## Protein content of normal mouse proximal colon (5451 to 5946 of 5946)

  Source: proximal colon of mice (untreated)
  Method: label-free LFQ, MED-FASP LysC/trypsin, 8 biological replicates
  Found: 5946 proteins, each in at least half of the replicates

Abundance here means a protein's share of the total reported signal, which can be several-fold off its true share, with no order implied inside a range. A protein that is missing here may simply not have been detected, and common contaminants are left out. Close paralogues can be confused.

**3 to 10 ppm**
  Adgrg3 Adhesion G protein-coupled receptor G3
  Agfg2 Arf-GAP domain and FG repeat-containing protein 2
  Agmo Alkylglycerol monooxygenase
  Aim2 Interferon-inducible protein AIM2
  Akap7 A-kinase anchor protein 7 isoform alpha
  Alox5 Polyunsaturated fatty acid 5-lipoxygenase
  Ap3s2 AP-3 complex subunit sigma-2
  Bckdhb 2-oxoisovalerate dehydrogenase subunit beta, mitochondrial
  Bicdl2 BICD family-like cargo adapter 2
  Bmp2k BMP-2-inducible protein kinase
  C5ar1 C5a anaphylatoxin chemotactic receptor 1
  Camk1 Calcium/calmodulin-dependent protein kinase type 1
  Ccdc134 Coiled-coil domain-containing protein 134
  Ccnt1 Cyclin-T1
  Cdc40 Pre-mRNA-processing factor 17
  Cdc42se2 CDC42 small effector protein 2
  Cftr Cystic fibrosis transmembrane conductance regulator
  Chtf18 Chromosome transmission fidelity protein 18 homolog
  Cop1 E3 ubiquitin-protein ligase COP1
  Ctu1 Cytoplasmic tRNA 2-thiolation protein 1
  Dalrd3 DALR anticodon-binding domain-containing protein 3
  Derl2 Derlin-2
  Dohh Deoxyhypusine hydroxylase
  Eln Elastin
  Eng Endoglin
  Eri3 ERI1 exoribonuclease 3
  Exosc1 Exosome complex component CSL4
  Fam76b Protein FAM76B
  Fchsd2 F-BAR and double SH3 domains protein 2
  Fhl3 Four and a half LIM domains protein 3
  Fmo4 Dimethylaniline monooxygenase [N-oxide-forming] 4
  Gba2 Non-lysosomal glucosylceramidase
  Gbp6 Guanylate-binding protein 6
  Grn Progranulin
  H2aj Histone H2A.J
  Hepacam2 HEPACAM family member 2
  Hif1an Hypoxia-inducible factor 1-alpha inhibitor
  Hmga2 High mobility group protein HMGI-C
  Ift25 Intraflagellar transport protein 25 homolog
  Jmjd6 Bifunctional arginine demethylase and lysyl-hydroxylase JMJD6
  Kank3 KN motif and ankyrin repeat domain-containing protein 3
  Lgals12 Galectin-12
  Marveld2 MARVEL domain-containing protein 2
  Mbd3 Methyl-CpG-binding domain protein 3
  Mcm3ap Germinal-center associated nuclear protein
  Med15 Mediator of RNA polymerase II transcription subunit 15
  Med27 Mediator of RNA polymerase II transcription subunit 27
  Mfsd5 Molybdate-anion transporter
  Mfsd9 Major facilitator superfamily domain-containing protein 9
  Mief1 Mitochondrial dynamics protein MID51
  Mif4gd MIF4G domain-containing protein
  Mlx Max-like protein X
  Mpg DNA-3-methyladenine glycosylase
  Msto1 Protein misato homolog 1
  Mtmr14 Phosphatidylinositol-3,5-bisphosphate 3-phosphatase MTMR14
  Mul1 Mitochondrial ubiquitin ligase activator of NFKB 1
  Nfix Nuclear factor 1 X-type
  Nfya Nuclear transcription factor Y subunit alpha
  Nmnat1 Nicotinamide/nicotinic acid mononucleotide adenylyltransferase 1
  Nol7 U3 small nucleolar RNA-associated protein NOL7
  Nr2f2/Nr2f1 COUP transcription factor 2
  Nxpe4 NXPE family member 4
  Ocrl Inositol polyphosphate 5-phosphatase OCRL
  Pdcl Phosducin-like protein
  Pdzd2 PDZ domain-containing protein 2
  Pex1 Peroxisomal ATPase PEX1
  Pex26 Peroxisome assembly protein 26
  Phf6 PHD finger protein 6
  Pip4k2b Phosphatidylinositol 5-phosphate 4-kinase type-2 beta
  Pipox Peroxisomal sarcosine oxidase
  Plekhh3 Pleckstrin homology domain-containing family H member 3
  Plin4 Perilipin-4
  Pold3 DNA polymerase delta subunit 3
  Polr1b DNA-directed RNA polymerase I subunit RPA2
  Ppm1f Protein phosphatase 1F
  Ppp1r14b Protein phosphatase 1 regulatory subunit 14B
  Ppp1r9a Protein phosphatase 1, regulatory subunit 9A
  Procr Endothelial protein C receptor
  Ptprh Receptor-type tyrosine-protein phosphatase H
  Q9CRC3 UPF0235 protein C15orf40 homolog
  Rbp1 Retinol-binding protein 1
  Rdh9 Cis-retinol/androgen dehydrogenase type 3
  Rhbdd1 Rhomboid-related protein 4
  Rpp38 Ribonuclease P protein subunit p38
  Rprd1a Regulation of nuclear pre-mRNA domain-containing protein 1A
  Rpusd4 Pseudouridylate synthase RPUSD4, mitochondrial
  Rreb1 Ras-responsive element-binding protein 1
  Rrp1b Ribosomal RNA processing protein 1 homolog B
  Rrp7a Ribosomal RNA-processing protein 7 homolog A
  Rrs1 Ribosome biogenesis regulatory protein homolog
  Rspry1 RING finger and SPRY domain-containing protein 1
  Rundc1 RUN domain-containing protein 1
  Scrn3 Secernin-3
  Serf2 Small EDRK-rich factor 2
  Sirt1 NAD-dependent protein deacetylase sirtuin-1
  Slc52a2 Solute carrier family 52, riboflavin transporter, member 2
  Slfn5 Schlafen family member 5
  Smap2 Stromal membrane-associated protein 2
  Smg6 Telomerase-binding protein EST1A
  Sntb1 Beta-1-syntrophin
  Spats2 Spermatogenesis-associated serine-rich protein 2
  Srd5a3 Polyprenal reductase
  Svs3a Seminal vesicle secretory protein 3A
  Taf4 TATA-box binding protein associated factor 4
  Tarbp1 tRNA (guanosine(18)-2'-O)-methyltransferase TARBP1
  Terf2ip Telomeric repeat-binding factor 2-interacting protein 1
  Tomm40l Mitochondrial import receptor subunit TOM40B
  Tpbg Trophoblast glycoprotein
  Trip4 Activating signal cointegrator 1
  Txnl4a Thioredoxin-like protein 4A
  Ube2e1/Ube2e2/Ube2e3 Ubiquitin-conjugating enzyme E2 E1
  Ubxn8 UBX domain-containing protein 8
  Unc93b1 Protein unc-93 homolog B1
  Vamp4 Vesicle-associated membrane protein 4
  Vill Villin-like protein
  Vps37a Vacuolar protein sorting-associated protein 37A
  Zfp36l2 mRNA decay activator protein ZFP36L2

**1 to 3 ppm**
  2410002F23Rik RIKEN cDNA 2410002F23 gene
  A0A1Y7VIT3
  Aatf Protein AATF
  Abcd4 Lysosomal cobalamin transporter ABCD4
  Abhd10 Palmitoyl-protein thioesterase ABHD10, mitochondrial
  Abhd2 Monoacylglycerol lipase ABHD2
  Abhd3 Phospholipase ABHD3
  Acyp2 Acylphosphatase-2
  Adat3 Probable inactive tRNA-specific adenosine deaminase-like protein 3
  Aida Axin interactor, dorsalization-associated protein
  Alg10b Dol-P-Glc:Glc(2)Man(9)GlcNAc(2)-PP-Dol alpha-1,2-glucosyltransferase
  Alpi Alkaline phosphatase
  Alpl Alkaline phosphatase, tissue-nonspecific isozyme
  Ambra1 Activating molecule in BECN1-regulated autophagy protein 1
  Ankrd40 Ankyrin repeat domain-containing protein 40
  Ano9 Anoctamin-9
  Antkmt Adenine nucleotide translocase lysine N-methyltransferase
  Antxr2 Anthrax toxin receptor 2
  Aoc1l3 Amine oxidase
  Ap4b1 AP-4 complex subunit beta-1
  Apcs Serum amyloid P-component
  Apobec3 DNA dC->dU-editing enzyme APOBEC-3
  Apobr Apolipoprotein B receptor
  Apoc1 Apolipoprotein C-I
  Arb2a Cotranscriptional regulator ARB2A
  Arhgap30 Rho GTPase-activating protein 30
  Arhgap4 Rho GTPase activating protein 4
  Arl6ip6 ADP-ribosylation factor-like protein 6-interacting protein 6
  Aspa Aspartoacylase
  Atm Serine-protein kinase ATM
  Atxn7l3b Ataxin-7-like protein 3B
  Aven Cell death regulator Aven
  Azgp1 Zinc-alpha-2-glycoprotein
  B3galt4 Beta-1,3-galactosyltransferase 4
  Baz1a Bromodomain adjacent to zinc finger domain protein 1A
  Bcl11b B-cell lymphoma/leukemia 11B
  Bloc1s1 Biogenesis of lysosome-related organelles complex 1 subunit 1
  Brd9 Bromodomain-containing protein 9
  C1qb Complement C1q subcomponent subunit B
  C8g Complement component C8 gamma chain
  Cables1 CDK5 and ABL1 enzyme substrate 1
  Cand2 Cullin-associated NEDD8-dissociated protein 2
  Cars2 Probable cysteine--tRNA ligase, mitochondrial
  Cblc E3 ubiquitin-protein ligase CBL-C
  Ccndbp1 Cyclin-D1-binding protein 1
  Ccnl2 Cyclin-L2
  Ccny Cyclin-Y
  Cd180 CD180 antigen
  Cdadc1 Cytidine and dCMP deaminase domain-containing protein 1
  Cdan1 Codanin-1
  Cdc42bpa Serine/threonine-protein kinase MRCK alpha
  Cdk12 Cyclin-dependent kinase 12
  Cdkn2b Cyclin-dependent kinase 4 inhibitor B
  Cdx1 Homeobox protein CDX-1
  Cetn2 Centrin-2
  Chac2 Putative glutathione-specific gamma-glutamylcyclotransferase 2
  Champ1 Chromosome alignment-maintaining phosphoprotein 1
  Cic Protein capicua homolog
  Cldn8 Claudin-8
  Clec2h C-type lectin domain family 2 member H
  Cnep1r1 Nuclear envelope phosphatase-regulatory subunit 1
  Cnnm3 Metal transporter CNNM3
  Cnrip1 CB1 cannabinoid receptor-interacting protein 1
  Coil Coilin
  Cpa1 Carboxypeptidase A1
  Cpeb4/Cpeb3 Cytoplasmic polyadenylation element-binding protein 4
  Cracr2b EF-hand calcium-binding domain-containing protein 4A
  Ctif CBP80/20-dependent translation initiation factor
  Ctsl Procathepsin L
  Ctu2 Cytoplasmic tRNA 2-thiolation protein 2
  Cubn Cubilin
  Cyp2j6 Cytochrome P450 2J6
  Cyp2w1 Cytochrome P450 2W1
  Cyp4f3 Cytochrome P450 4F3
  Cyp4v2 Cytochrome P450 4V2
  Cyth4 Cytohesin-4
  Dcp1a mRNA-decapping enzyme 1A
  Ddhd1 Phospholipase DDHD1
  Ddx10 Probable ATP-dependent RNA helicase DDX10
  Dhx58 ATP-dependent RNA helicase DHX58
  Dmac2l ATP synthase subunit s, mitochondrial
  Dmpk Myotonin-protein kinase
  Dnttip1 Deoxynucleotidyltransferase terminal-interacting protein 1
  Dram2 DNA damage-regulated autophagy modulator protein 2
  Edc3 Enhancer of mRNA-decapping protein 3
  Eef1akmt2 EEF1A lysine methyltransferase 2
  Ehmt1 Histone-lysine N-methyltransferase EHMT1
  Eif1a Eukaryotic translation initiation factor 1A
  Eif4enif1 Eukaryotic translation initiation factor 4E transporter
  Elmo2 Engulfment and cell motility protein 2
  Enah Protein enabled homolog
  Enpp7 Ectonucleotide pyrophosphatase/phosphodiesterase family member 7
  Ercc3 General transcription and DNA repair factor IIH helicase/translocase subunit XPB
  Esam Endothelial cell-selective adhesion molecule
  Fam174b Membrane protein FAM174B
  Fbxo30 F-box only protein 30
  Fbxw11 F-box/WD repeat-containing protein 11
  Fer Tyrosine-protein kinase Fer
  Fhip1a FHF complex subunit HOOK-interacting protein 1A
  Fmo1 Flavin-containing monooxygenase 1
  Fnbp4 Formin-binding protein 4
  Foxp1 Forkhead box protein P1
  Fpgs Folylpolyglutamate synthase, mitochondrial
  Fsd1l FSD1-like protein
  Fut11 GDP-fucose protein O-fucosyltransferase 4
  Gbp1 Guanylate-binding protein 1
  Gbp2b Guanylate binding protein 1
  Ggt1 Glutathione hydrolase 1 proenzyme
  Gimap1 GTPase IMAP family member 1
  Gnptab N-acetylglucosamine-1-phosphotransferase subunits alpha/beta
  Gpalpp1 GPALPP motifs-containing protein 1
  Gsdma/Gsdma3 Gasdermin-A
  Gskip GSK3B-interacting protein
  Gtf2e2 General transcription factor IIE subunit 2
  Gtf3c3 General transcription factor IIIC, polypeptide 3
  Gtpbp6 Putative GTP-binding protein 6
  Guf1 Translation factor Guf1, mitochondrial
  Hacl1 2-hydroxyacyl-CoA lyase 1
  Helb DNA helicase B
  Hmbox1 Homeobox-containing protein 1
  Hnf1a Hepatocyte nuclear factor 1-alpha
  Hspb7 Heat shock protein beta-7
  Ifit3 Interferon-induced protein with tetratricopeptide repeats 3
  Igdcc4 Immunoglobulin superfamily DCC subclass member 4
  Ighg1 Ig gamma-1 chain C region secreted form
  Ighv4-1 Ig heavy chain V region 441
  Ighv6-6 Immunoglobulin heavy variable 6-6
  Ighv7-1 Immunoglobulin heavy variable 7-1
  Ighv7-3 Ig heavy chain V region MOPC 47A
  Igkv2-109 Ig kappa chain V-II region 17S29.1
  Igkv5-43 Immunoglobulin kappa chain variable 5-43
  Igkv8-28 Immunoglobulin kappa variable 8-28
  Igsf8 Immunoglobulin superfamily member 8
  Iigp1 Interferon-inducible GTPase 1
  Ints12 Integrator complex subunit 12
  Ipo13 Importin-13
  Iqgap3 IQ motif containing GTPase activating protein 3
  Isg20 Interferon-stimulated gene 20 kDa protein
  Itga9 Integrin alpha-9
  Jak2 Tyrosine-protein kinase JAK2
  Kcnab2 Voltage-gated potassium channel subunit beta-2
  Kctd10 BTB/POZ domain-containing adapter for CUL3-mediated RhoA degradation protein 3
  Kctd21 BTB/POZ domain-containing protein KCTD21
  Kctd5 BTB/POZ domain-containing protein KCTD5
  Kdm5b Lysine-specific demethylase 5B
  Kif1b Kinesin-like protein KIF1B
  Klhdc10 Kelch domain-containing protein 10
  Kmt2b Histone-lysine N-methyltransferase 2B
  Ksr1 Kinase suppressor of Ras 1
  Lama1 Laminin subunit alpha-1
  Lamc2 Laminin subunit gamma-2
  Lamtor2 Ragulator complex protein LAMTOR2
  Lcn2 Neutrophil gelatinase-associated lipocalin
  Leng8 Leukocyte receptor cluster member 8 homolog
  Lman2l VIP36-like protein
  Lpxn Leupaxin
  Lrrc14 Leucine-rich repeat-containing protein 14
  Lrrc57 Leucine-rich repeat-containing protein 57
  Lzts2 Leucine zipper putative tumor suppressor 2
  Maged1 Melanoma-associated antigen D1
  Manbal Protein MANBAL
  Mansc1 MANSC domain-containing protein 1
  Map3k2 Mitogen-activated protein kinase kinase kinase 2
  Map3k5 Mitogen-activated protein kinase kinase kinase 5
  Map4k3 Mitogen-activated protein kinase kinase kinase kinase 3
  Marf1 Meiosis regulator and mRNA stability factor 1
  Mcl1 Induced myeloid leukemia cell differentiation protein Mcl-1 homolog
  Med25 Mediator of RNA polymerase II transcription subunit 25
  Med4 Mediator of RNA polymerase II transcription subunit 4
  Mfsd4a Major facilitator superfamily domain-containing protein 4A
  Mindy2 Ubiquitin carboxyl-terminal hydrolase MINDY-2
  Mlxipl Carbohydrate-responsive element-binding protein
  Mmrn2 Multimerin-2
  Mndal Myeloid cell nuclear differentiation antigen-like protein
  Mob3b MOB kinase activator 3B
  Mocs2 Molybdopterin synthase catalytic subunit
  Mpeg1 Macrophage-expressed gene 1 protein
  Mphosph10 U3 small nucleolar ribonucleoprotein protein MPP10
  Msh3 DNA mismatch repair protein Msh3
  Mtfmt Methionyl-tRNA formyltransferase, mitochondrial
  Mtg1 Mitochondrial ribosome-associated GTPase 1
  Mtmr11 Myotubularin-related protein 11
  Mvb12a Multivesicular body subunit 12A
  Myo10 Unconventional myosin-X
  Myorg Myogenesis-regulating glycosidase
  Nags N-acetylglutamate synthase, mitochondrial
  Naip5 Baculoviral IAP repeat-containing protein 1e
  Nbr1 Next to BRCA1 gene 1 protein
  Nccrp1 F-box only protein 50
  Ncf4 Neutrophil cytosol factor 4
  Ncoa2 Nuclear receptor coactivator 2
  Nelfe Negative elongation factor E
  Neo1 Neogenin
  Nfatc2ip NFATC2-interacting protein
  Nfyb Nuclear transcription factor Y subunit beta
  Nkx2-3/Nkx2-2 Homeobox protein Nkx-2.3
  Nop10 H/ACA ribonucleoprotein complex subunit 3
  Nop16 Nucleolar protein 16
  Npc1l1 NPC1-like intracellular cholesterol transporter 1
  Nras GTPase NRas
  Nrip2 Nuclear receptor-interacting protein 2
  Nsd3 Histone-lysine N-methyltransferase NSD3
  Nt5dc1 5'-nucleotidase domain-containing protein 1
  Nubp1 Cytosolic Fe-S cluster assembly factor NUBP1
  Nudcd3 NudC domain-containing protein 3
  Nudt9 ADP-ribose pyrophosphatase, mitochondrial
  Orai1 Calcium release-activated calcium channel protein 1
  Osbpl8 Oxysterol-binding protein-related protein 8
  P10404 MLV-related proviral Env polyprotein
  Pcnx3 Pecanex-like protein 3
  Pdcd2 Programmed cell death protein 2
  Pdgfra Platelet-derived growth factor receptor alpha
  Pex11a Peroxisomal membrane protein 11A
  Phc3 Polyhomeotic-like protein 3
  Pheta1 Sesquipedalian-1
  Phf3 PHD finger protein 3
  Pik3c2b Phosphatidylinositol-4-phosphate 3-kinase catalytic subunit type 2 beta
  Pik3ca Phosphatidylinositol 4,5-bisphosphate 3-kinase catalytic subunit alpha isoform
  Pkd2 Polycystin-2
  Plekhg6 Pleckstrin homology domain-containing family G member 6
  Plod1 Procollagen-lysine,2-oxoglutarate 5-dioxygenase 1
  Pola2 DNA polymerase alpha subunit B
  Polr1a DNA-directed RNA polymerase I subunit RPA1
  Polr1d Polymerase (RNA) I polypeptide D
  Pou2f1 POU domain, class 2, transcription factor 1
  Ppfibp2 Liprin-beta-2
  Ppp4r3b Serine/threonine-protein phosphatase 4 regulatory subunit 3B
  Prex1 Phosphatidylinositol 3,4,5-trisphosphate-dependent Rac exchanger 1 protein
  Prim2 DNA primase large subunit
  Prkg1 cGMP-dependent protein kinase 1
  Prmt6 Protein arginine N-methyltransferase 6
  Ptcd1 Pentatricopeptide repeat-containing protein 1, mitochondrial
  Ptpn3 Tyrosine-protein phosphatase non-receptor type 3
  Ptpre Receptor-type tyrosine-protein phosphatase epsilon
  Ptprj Receptor-type tyrosine-protein phosphatase eta
  Pwp2 Periodic tryptophan protein 2 homolog
  Qtrt2 Queuine tRNA-ribosyltransferase accessory subunit 2
  Rap2b Ras-related protein Rap-2b
  Rapgefl1 Rap guanine nucleotide exchange factor-like 1
  Rasa3 Ras GTPase-activating protein 3
  Rbm19 Probable RNA-binding protein 19
  Rbm28 RNA-binding protein 28
  Rbms1/Rbms3 RNA-binding motif, single-stranded-interacting protein 1
  Rbp2 Retinol-binding protein 2
  Rftn1 Raftlin
  Ring1 E3 ubiquitin-protein ligase RING1
  Rmnd5a E3 ubiquitin-protein ligase RMND5A
  Rnf11 RING finger protein 11
  Rnf113a2 Ring finger protein 113A2
  Rnf6 E3 ubiquitin-protein ligase RNF6
  RO60 RNA-binding protein Ro60
  Rps6kb1 Ribosomal protein S6 kinase beta-1
  Rrm2 Ribonucleoside-diphosphate reductase subunit M2
  Rrn3 RNA polymerase I-specific transcription initiation factor RRN3
  Rsl24d1 Probable ribosome biogenesis protein RLP24
  Rtf2 Replication termination factor 2
  Rtn2 Reticulon-2
  Rxrb Retinoic acid receptor RXR-beta
  Rybp RING1 and YY1-binding protein
  Saa1 Serum amyloid A-1 protein
  Sash1 SAM and SH3 domain-containing protein 1
  Saysd1 SAYSvFN domain-containing protein 1
  Selenoi Ethanolaminephosphotransferase 1
  Selenop Selenoprotein P
  Sema3b Semaphorin-3B
  Septin1 Septin-1
  Serinc2 Serine incorporator 2
  Serpina3m Serine protease inhibitor A3M
  Serpinb6b NK13
  Serpind1 Heparin cofactor 2
  Sfswap Splicing factor, suppressor of white-apricot homolog
  Sgcb Beta-sarcoglycan
  Sgf29 SAGA-associated factor 29
  Sh3pxd2b SH3 and PX domain-containing protein 2B
  Sh3yl1 SH3 domain-containing YSC84-like protein 1
  Sirt3 NAD-dependent protein deacetylase sirtuin-3
  Slc25a16 Solute carrier family 25 member 16
  Slc2a9 Solute carrier family 2, facilitated glucose transporter member 9
  Slc31a1 High affinity copper uptake protein 1
  Slc35b1 Solute carrier family 35 member B1
  Slc35f5 Solute carrier family 35 member F5
  Slc8a1 Sodium/calcium exchanger 1
  Smarcad1 SWI/SNF-related matrix-associated actin-dependent regulator of chromatin subfamily A containing DEAD/H box 1
  Smg5 Nonsense-mediated mRNA decay factor SMG5
  Snca Alpha-synuclein
  Sp110 Sp110 nuclear body protein
  Spout1 28S rRNA (uridine-N(3))-methyltransferase
  Ssh2 Protein phosphatase Slingshot homolog 2
  St3gal3 CMP-N-acetylneuraminate-beta-1,4-galactoside alpha-2,3-sialyltransferase
  Stau1 Double-stranded RNA-binding protein Staufen homolog 1
  Stk26 Serine/threonine-protein kinase 26
  Suds3 Sin3 histone deacetylase corepressor complex component SDS3
  Sumf1 Formylglycine-generating enzyme
  Sumf2 Inactive C-alpha-formylglycine-generating enzyme 2
  Svs4 Seminal vesicle secretory protein 4
  Sycn Syncollin
  Syf2 Pre-mRNA-splicing factor SYF2
  Taf6l TAF6-like RNA polymerase II p300/CBP-associated factor-associated factor 65 kDa subunit 6L
  Tbc1d20 TBC1 domain family member 20
  Tbc1d2b TBC1 domain family member 2B
  Tbxas1 Thromboxane-A synthase
  Tdrd3 Tudor domain-containing protein 3
  Tfcp2 Alpha-globin transcription factor CP2
  Tff3 Trefoil factor 3
  Thap11 THAP domain-containing protein 11
  Tm7sf3 Transmembrane 7 superfamily member 3
  Tma16 Translation machinery-associated protein 16
  Tmco4 Transmembrane and coiled-coil domain-containing protein 4
  Tmem119 Transmembrane protein 119
  Tmem35a Novel acetylcholine receptor chaperone
  Tmem38b Trimeric intracellular cation channel type B
  Tnrc6b Trinucleotide repeat-containing gene 6B protein
  Trappc6a Trafficking protein particle complex subunit 6A
  Trex1 Three-prime repair exonuclease 1
  Trim33 E3 ubiquitin-protein ligase TRIM33
  Trip13 Pachytene checkpoint protein 2 homolog
  Tsc2 Tuberin
  Tsku Tsukushi
  Ttc33 Tetratricopeptide repeat protein 33
  Ttpal Alpha-tocopherol transfer protein-like
  Ube2c Ubiquitin-conjugating enzyme E2 C
  Usp16 Ubiquitin carboxyl-terminal hydrolase 16
  Usp32 Ubiquitin carboxyl-terminal hydrolase 32
  Usp40 Ubiquitin carboxyl-terminal hydrolase 40
  Utp18 U3 small nucleolar RNA-associated protein 18 homolog
  Vcf1 VCP nuclear cofactor family member 1
  Vezf1 Vascular endothelial zinc finger 1
  Vip VIP peptides
  Vnn1 Pantetheinase
  Vps37b Vacuolar protein sorting-associated protein 37B
  Wdfy3 WD repeat and FYVE domain-containing protein 3
  Wdr20 WD repeat-containing protein 20
  Wdr3 WD repeat-containing protein 3
  Wdr41 WD repeat-containing protein 41
  Wnk2 Serine/threonine-protein kinase WNK2
  Wtap Pre-mRNA-splicing regulator WTAP
  Zbp1 Z-DNA-binding protein 1
  Zc3h7a Zinc finger CCCH type containing 7 A
  Zfand1 AN1-type zinc finger protein 1
  Zfyve16 Zinc finger FYVE domain-containing protein 16
  Zfyve27 Protrudin
  Znf428 Zinc finger protein 428
  Znf622 Cytoplasmic 60S subunit biogenesis factor ZNF622
  Znrd2 Protein ZNRD2

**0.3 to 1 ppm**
  Amn Protein amnionless
  Arl6 ADP-ribosylation factor-like protein 6
  Bcl10 B-cell lymphoma/leukemia 10
  C2 Complement C2
  C6 Complement component C6
  Cd48 CD48 antigen
  Cdc34 Ubiquitin-conjugating enzyme E2 R1
  Defa39 CRS1C-3
  F9 Coagulation factor IX
  Glmn Glomulin
  Gzma Granzyme A
  Hpgds Hematopoietic prostaglandin D synthase
  Igkv8-19 Immunoglobulin kappa variable 8-19
  Igkv8-30 Immunoglobulin kappa chain variable 8-30
  Iglv1 Ig lambda-1 chain V region
  Ireb2 Iron-responsive element-binding protein 2
  Itprip Inositol 1,4,5-trisphosphate receptor-interacting protein
  Kptn KICSTOR complex protein kaptin
  Meis1/Meis2 Homeobox protein Meis1
  Mup2 Major urinary protein 2
  Nat8f4 N-acetyltransferase 8 (GCN5-related) family member 4
  Ncapg2 Condensin-2 complex subunit G2
  Pclaf PCNA-associated factor
  Pcsk1 Neuroendocrine convertase 1
  S100b Protein S100-B
  Serpine2 Glia-derived nexin
  Slc27a1 Long-chain fatty acid transport protein 1
  Slc36a1 Proton-coupled amino acid transporter 1
  Srpk2 SRSF protein kinase 2
  Tbc1d8 TBC1 domain family member 8
  Tmem51 Transmembrane protein 51
  Utp3 Something about silencing protein 10
  Wdr76 WD repeat-containing protein 76
  Xxylt1 Xyloside xylosyltransferase 1
  Zc2hc1a Zinc finger C2HC domain-containing protein 1A